**MANBAL, Protein MANBAL in Homo sapiens [Q9NQG1]**

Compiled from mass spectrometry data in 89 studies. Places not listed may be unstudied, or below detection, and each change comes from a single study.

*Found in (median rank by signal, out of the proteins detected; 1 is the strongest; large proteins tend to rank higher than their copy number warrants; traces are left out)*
• glioblastoma primary cells  no. 690 of 3200 (1 study)
• HPAF-II cells  no. 900 of 1900 (1 study)
• stratum corneum  no. 1600 of 3500 (1 study)
• EBC-1 cells  no. 2400 of 7100 (1 study)
• neurons  no. 2500 of 5800 (1 study)
• Merkel cell carcinoma xenograft tumor (Homo sapiens with Mus musculus)  no. 3400 of 11000 (1 study)
• tumor  no. 2700 of 6200 (1 study)
• double-positive cells  no. 2600 of 5800 (1 study)
• N/TERT-1 keratinocytes  no. 3300 of 6900 (1 study)
• RCC4 cells  no. 3200 of 6300 (1 study)
• myotubes  no. 2900 of 4800 (1 study)
• proximal tubular epithelial cells  no. 3400 of 6400 (1 study)
• induced pluripotent stem cells  no. 4100 of 8700 (2 studies, 2300 to 6000)
• lung  no. 3400 of 5900 (2 studies, 620 to 6300)
• HEK293 cells  no. 4000 of 7500 (6 studies, 3200 to 6500)
• liver  no. 3600 of 5900 (2 studies, 2900 to 4300)
• Huh7 cells (Homo sapiens with MERS coronavirus)  no. 3900 of 6900 (1 study)
• IMR-90 cells  no. 4100 of 7500 (1 study)
• fibroblasts  no. 4000 of 6800 (1 study)
• NB1 cells  no. 4000 of 6700 (1 study)
• 22Rv1 cells  no. 4200 of 7300 (1 study)
• dermal fibroblasts  no. 4100 of 7100 (2 studies, 3400 to 4900)
• SH-SY5Y cells  no. 4500 of 8400 (2 studies, 3300 to 5700)
• neural progenitor cells  no. 4000 of 6500 (2 studies, 2900 to 5100)
• fibroblasts (Homo sapiens with Human betaherpesvirus 5)  no. 4200 of 6900 (1 study)
• A549-ACE2 cells (Homo sapiens with Severe acute respiratory syndrome-related coronavirus)  no. 3800 of 5700 (1 study)
• SNU-423 cells  no. 4100 of 6600 (1 study)
• iPSC-derived neuronal cells  no. 4500 of 7600 (1 study)
• A549-ACE2 cells (Homo sapiens with Severe acute respiratory syndrome coronavirus 2)  no. 3900 of 5700 (1 study)
• HCT116 cells  no. 4700 of 7800 (1 study)
• HUVEC  no. 4800 of 7900 (2 studies, 4300 to 5300)
• MCF7 cells  no. 4800 of 7800 (3 studies, 4600 to 6000)
• pancreatic neuroendocrine neoplasm  no. 4500 of 7000 (1 study)
• liver sinusoidal endothelial cells  no. 4500 of 6800 (1 study)
• hepatic stellate cells  no. 4500 of 6400 (1 study)
• Hep3B2.1-7 cells  no. 4600 of 6600 (1 study)
• iPSC-derived astrocytes (Homo sapiens with JC polyomavirus)  no. 5000 of 7600 (1 study)
• embryonic stem cells  no. 4800 of 6900 (1 study)
• HFFF-TERT fibroblasts (Homo sapiens with human cytomegalovirus)  no. 4900 of 7300 (1 study)
• 1BR3-hTERT cells  no. 5000 of 7400 (1 study)
• A431 cells  no. 5200 of 7900 (1 study)
• A549 cells (Homo sapiens with Influenza A virus)  no. 5500 of 8600 (1 study)
• Huh7 cells  no. 5400 of 8200 (3 studies, 5200 to 6000)
• prostate cancer cells  no. 5500 of 8400 (2 studies, 4300 to 6700)
• NCI-H2030 cells  no. 5400 of 7900 (1 study)
• SK-MEL-2 cells  no. 5400 of 8000 (1 study)
• Huh7 cells (Homo sapiens with Severe acute respiratory syndrome coronavirus 2)  no. 5300 of 7600 (1 study)
• SK-MEL-147 cells  no. 5400 of 8000 (1 study)
• A549 cells  no. 5500 of 8000 (5 studies, 4200 to 6500)
• NCI-H1975 cells  no. 5500 of 7900 (1 study)
• PANC-1 cells  no. 5800 of 8600 (1 study)
• A375 cells  no. 5900 of 9000 (1 study)
• HEK293T cells  no. 6000 of 9100 (2 studies, 5600 to 6400)
• T-REx-293 cells  no. 6200 of 8900 (1 study)
• iPSC-derived cardiomyocytes  no. 6900 of 11000 (1 study)

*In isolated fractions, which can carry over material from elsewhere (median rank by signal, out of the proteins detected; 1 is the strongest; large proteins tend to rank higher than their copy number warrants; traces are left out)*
• ARPE-19 cells, late endosomes  no. 690 of 2400 (1 study)
• SH-SY5Y cells, plasma membrane  no. 1400 of 4600 (1 study)

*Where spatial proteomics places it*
• endoplasmic reticulum  MRC-5 cells, fibroblasts, liver, HEK293 cells, SGBS adipocytes, iNeurons

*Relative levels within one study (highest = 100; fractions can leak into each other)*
• thyroid cancer cells 100, upper aerodigestive tract cancer cell lines 99, urinary tract cancer cells 77, autonomic ganglia cancer cell lines 73, down to haematopoietic and lymphoid cancer cell lines 8
• HCC1419 cells 100, T47D cells 82, HCC38 cells 58, HCC1143 cells 56, down to SUM149PT cells 37

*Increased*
• human A549 lung carcinoma cells; cisplatin vs dimethylformamide vehicle: 1.9-fold (n=5)
• human ASC/TERT1 adipose-derived mesenchymal stem cells carrying an empty vector; osteogenic induction for 14 days vs growth medium (day 0), mock control cells: 4.8-fold (n=3)
• human ASC/TERT1 adipose-derived mesenchymal stem cells carrying a control shRNA vector; osteogenic induction for 14 days vs growth medium (day 0), control shRNA cells: 6.6-fold (n=3)
• cultured human cells (FamC set); Torin plus ATR inhibitor vs Torin alone: 1.3-fold (n=4)
• adipocytes differentiated in culture from stromal vascular fraction cells of human subcutaneous adipose tissue; rosiglitazone vs solvent control: 1.9-fold (n=7)
• esophageal biopsies from people; active eosinophilic esophagitis vs controls without active disease: 2.4-fold (n=15)
• human EW-1 Ewing sarcoma cells with doxycycline-inducible EWSR1-FLI1 shRNA; doxycycline-induced EWSR1-FLI1 knockdown vs untreated: 1.5-fold (n=3)
• patient-derived GNS166 glioma stem cells cultured as adherent neural stem cell cultures; 5 µM FRB44 vs untreated: 9.2-fold (n=4)
• patient-derived GNS166 glioma stem cells cultured as adherent neural stem cell cultures; 5 µM FRB56 vs untreated: 7.1-fold (n=4)
• human HEK293 cells; ATP5F1B knockout vs wild type: 1.5-fold (n=3)
• human HMC3 microglial cells; narciclasine (24 h) vs DMSO: 1.5-fold (n=3)
• human HMC3 microglial cells; Torin2 (24 h) vs DMSO: 2.2-fold (n=3)
• human Huh7 hepatoma cells; MERS-CoV infection (24 h) vs mock: 2-fold (n=3)
• proliferative early-passage human IMR90 lung fibroblasts; Inflachromene (5 days) vs untreated: 3.6-fold (n=3)
• human induced pluripotent stem cells differentiated into keratinocytes in culture; passage 0 vs day 17 of differentiation: 1.6-fold (n=5)
• human Ff-I01 iPSCs differentiated into hepatocyte-like cells in 2D culture; day 7 of differentiation vs day 0 iPSCs: 3.5-fold (n=3)
• human Ff-I01 iPSCs differentiated into hepatocyte-like cells in 2D culture; day 9 of differentiation vs day 0 iPSCs: 2.9-fold (n=3)
• human Ff-I01 iPSCs differentiated into hepatocyte-like cells in 2D culture; day 11 of differentiation vs day 0 iPSCs: 3.5-fold (n=3)
• human Ff-I01 iPSCs differentiated into hepatocyte-like cells in 2D culture; day 13 of differentiation vs day 0 iPSCs: 3.5-fold (n=3)
• human Ff-I01 iPSCs differentiated into hepatocyte-like cells in 2D culture; day 21 of differentiation vs day 0 iPSCs: 3.6-fold (n=3)
• human K029A melanoma cells; chronic BRAF-inhibitor resistant vs parental, both DMSO-treated: 1.7-fold (n=3)
• human ReNcell neural stem cells differentiated into neurons; day 8 vs day 0 of neuronal induction, 2D culture: 1.4-fold (n=2)
• human SH-SY5Y neuroblastoma cells; retinoic acid in 10% FBS for 6 days vs undifferentiated: 4.8-fold (n=3)
• human SH-SY5Y neuroblastoma cells; retinoic acid then retinoic acid plus TPA in 10% FBS for 6 days vs undifferentiated: 3.8-fold (n=3)
• human SKOV3-IP1 ovarian cancer cells; 500 nM decitabine vs untreated: 3.4-fold (n=3)

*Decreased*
• cultured human cells (FamC set); Torin vs DMSO: 1.4-fold (n=4)
• human LX2 hepatic stellate cells; A-83-01 vs no inhibitor, both with TGFb: 1.7-fold (n=3)
• primary human myotubes differentiated in culture from skeletal muscle myoblasts in serum-free medium; day 10 vs day 1 of differentiation, with IGF1: 1.6-fold (n=4)
• in vitro differentiated human SGBS adipocytes; 10 µM TBBPA vs DMSO (8 days): 1.9-fold (n=4)
• human SW620 colorectal adenocarcinoma cells vs human SW480 colorectal adenocarcinoma cells; SW620 vs SW480 cells: 1.4-fold (n=3)

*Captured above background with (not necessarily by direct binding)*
• anti-HA pull-downs of ER-enriched post-mitochondrial fractions from human A549 cells; calnexin-HA pull-down vs untagged-cell pull-down, mock-infected: quantified only in CNX-HA mock (n=6)
• probe-labelled, click-enriched proteins from human PANC-1 cells overexpressing ZDHHC15; ZDHHC15(Y184G) vs wild-type ZDHHC15, both labelled with 20-cPr probe: quantified only in Y184G mutant (n=4)

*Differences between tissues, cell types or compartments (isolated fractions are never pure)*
• Homo sapiens; hSYN1::dTomato+ neurons vs SOX2::EGFP+ progenitors at day 60: 1.5-fold lower (n=3)
• Homo sapiens; hSYN1::dTomato+ neurons vs SOX2::EGFP+ progenitors at day 90: 1.4-fold lower (n=3)

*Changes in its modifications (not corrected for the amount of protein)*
• S72 phosphorylation (Q9NQG1): human RPE-1 retinal pigment epithelial cells; DYRK1A(WT)-SFB overexpression vs parental: 1.6-fold lower (n=4)
• S72 phosphorylation (Q9NQG1): human RPE-1 retinal pigment epithelial cells; kinase-dead DYRK1A(K188R)-SFB vs wild-type DYRK1A-SFB overexpression: 1.7-fold higher (n=4)